**E3 ubiquitin-protein ligase TRIM7 (TRIM7) in Homo sapiens**

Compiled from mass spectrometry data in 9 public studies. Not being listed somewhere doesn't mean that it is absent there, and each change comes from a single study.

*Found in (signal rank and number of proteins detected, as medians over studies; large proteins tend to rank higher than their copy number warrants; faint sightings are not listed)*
* decidua	#220 of 1900 (1 study)
* chorionic villi	#950 of 1500 (1 study)
* skeletal muscle fibers	#1700 of 3200 (1 study)

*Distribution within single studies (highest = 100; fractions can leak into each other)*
* HCC1954 cells 100, HCC1937 cells 86, LCC2 cells 66, HCC70 cells 59, down to SK-BR-3 cells 50
* MDA-MB-157 cells 100, HCC1143 cells 89, SUM149PT cells 79, BT-20 cells 77, down to T47D cells 38

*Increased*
* human HCT116 cells with auxin-inducible degron-tagged UPF1; auxin-induced UPF1 depletion (18 h) vs DMSO: 1.7-fold (n=5)
* human HCT116 cells with auxin-inducible degron-tagged UPF1; auxin-induced UPF1 depletion (24 h) vs DMSO: 1.7-fold (n=4)

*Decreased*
* cultured human cells; covalent PIN1 inhibitor CL41 vs DMSO: 1.3-fold (n=2)
* human PANC-1 pancreatic cancer cells; RMC-7977 (24 h) vs DMSO: 1.6-fold (n=3)
* human PSN1 pancreatic cancer cells; JNJ-64619178 plus indisulam (96 h) vs DMSO: 1.5-fold (n=8)

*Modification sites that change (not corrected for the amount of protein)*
* S107 phosphorylation (Q9C029): human hepatocellular carcinoma cells, phosphopeptide-enriched; glucagon vs vehicle: 17-fold higher (n=4)